Fkbpl, FK506-binding protein-like, Mus musculus

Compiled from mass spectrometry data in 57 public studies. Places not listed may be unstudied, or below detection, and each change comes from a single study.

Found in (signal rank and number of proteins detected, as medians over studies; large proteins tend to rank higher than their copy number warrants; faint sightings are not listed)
- urine — rank 660 of 2000 (1 study)
- embryonic cerebral cortex — rank 1300 of 5300 (1 study)
- testis — rank 2600 of 7200 (2 studies, 2400 to 2800)
- RAW264.7 cells — rank 2600 of 5700 (2 studies, 1000 to 4100)
- small intestine — rank 3100 of 6900 (1 study)
- Hepa 1-6 cells — rank 3700 of 7800 (1 study)
- round spermatids — rank 3300 of 6100 (2 studies, 3200 to 3500)
- E0771 cells — rank 3500 of 6000 (1 study)
- mini-oocytes — rank 3600 of 6000 (1 study)
- adipose tissue — rank 3700 of 6500 (1 study)
- embryonic stem cells — rank 4000 of 7000 (2 studies, 2800 to 5100)
- brain — rank 4600 of 9400 (3 studies, 1500 to 6600)
- embryo head — rank 4100 of 7400 (1 study)
- kidney — rank 4500 of 8600 (2 studies, 3000 to 6000)
- pluripotent stem cells — rank 4100 of 7000 (1 study)
- ML-1 cells — rank 4200 of 7000 (1 study)
- neural progenitor cells — rank 4000 of 6300 (1 study)
- hypothalamus — rank 4000 of 6300 (1 study)
- primary neurons — rank 4800 of 9200 (1 study)
- mast cells — rank 4100 of 6600 (1 study)
- CD8+ T cells — rank 4600 of 7700 (1 study)
- BV-2 cells — rank 4700 of 8100 (1 study)
- liver — rank 4300 of 6400 (7 studies, 1900 to 5800)
- somites — rank 4700 of 7500 (1 study)
- hippocampus — rank 4600 of 7100 (4 studies, 3200 to 5900)
- embryonic fibroblasts — rank 4900 of 7700 (1 study)
- cortex — rank 4600 of 6700 (1 study)
- spermatocytes — rank 4700 of 7000 (1 study)
- hippocampal neurons — rank 5000 of 8000 (1 study)
- striatum — rank 5200 of 8300 (2 studies, 5000 to 5300)
- anterior presomitic mesoderm — rank 5000 of 7500 (1 study)
- bone marrow-derived macrophages — rank 5200 of 8000 (2 studies, 5000 to 5300)
- retina — rank 5200 of 7700 (1 study)
- posterior presomitic mesoderm — rank 5200 of 7400 (1 study)
- hepatoma cells — rank 5900 of 8600 (1 study)
- cortical neurons — rank 5900 of 8600 (1 study)
- lung — rank 6700 of 9700 (1 study)

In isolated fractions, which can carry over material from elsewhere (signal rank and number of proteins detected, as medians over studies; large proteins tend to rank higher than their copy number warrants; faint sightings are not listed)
- RAW264.7 cells, phagosomes — rank 750 of 2800 (1 study)

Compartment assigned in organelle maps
- cytoplasm — liver

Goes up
- LPS and IL-4 (24 h) vs naive [CD19+ B cells sorted from lymph nodes of adult C57BL/6 mice]: 2.3x (n=3)
- anti-CD40 (40 h) vs naive [B cells purified from lymph nodes of adult C57BL/6 mice]: 9.5x (n=3)
- anti-CD40 + IL-4 (40 h) vs naive [B cells purified from lymph nodes of adult C57BL/6 mice]: 11x (n=3)
- anti-IgM (40 h) vs naive [B cells purified from lymph nodes of adult C57BL/6 mice]: 25x (n=3)
- anti-IgM + anti-CD40 (40 h) vs naive [B cells purified from lymph nodes of adult C57BL/6 mice]: 36x (n=3); this study has 2 more such comparisons
- IgE and IL-4 vs untreated [cultured primary mouse mast cells]: 1.7x (n=4)
- round spermatids vs late diplotene spermatocytes [sorted male germ cells from mouse testis]: 1.5x (n=3)

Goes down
- Myc knockout vs control [splenic follicular B cells from mice, sorted and activated in culture with anti-IgM and IL-4 for 24 h]: quantified only in Control (n=3)
- postnatal day 5 vs day 2 [oocytes isolated from mouse ovaries]: 2.5x (n=6)
- 24 h 2D culture of primary hepatocytes vs whole liver [primary hepatocytes isolated from liver of adult male C57BL/6NTac mice and 2D-cultured vs liver of adult male C57BL/6NTac mice]: 1.6x (n=8)
- 14-week-old vs 4-week-old females [sciatic nerve of C57BL/6J mice]: quantified only in female 4 wk (n=3)
- NHWD870 (4 mg/kg, 3 weeks) vs untreated [testis of six-week-old male C57 mice]: 1.4x (n=3)

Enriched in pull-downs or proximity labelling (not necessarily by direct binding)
- LysoTag lysosome IP vs mock IP [anti-HA pull-downs from homozygous VPS35 D620N knock-in mouse embryonic fibroblasts]: quantified only in DMSO lysosome IP (n=6)

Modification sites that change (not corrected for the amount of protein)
- S38 phosphorylation (O35450): etoposide (0.5 µM, 4 h) vs untreated [mouse embryonic stem cells grown in SILAC medium]: 1.7x lower (n=2)
- S38 phosphorylation (O35450): 4OHT induction of cRAF-ErT2 (2 h) vs non-induced, both with DMSO [Erk1-knockout, Erk2-null mouse embryonic stem cells expressing analogue-sensitive Erk2 Q103A and inducible cRAF-ErT2]: 1.9x higher (n=3)
- S38 phosphorylation (O35450): 1-NM-PP1 vs DMSO pretreatment, both with 4OHT induction [Erk1-knockout, Erk2-null mouse embryonic stem cells expressing analogue-sensitive Erk2 Q103A and inducible cRAF-ErT2]: 1.7x lower (n=3)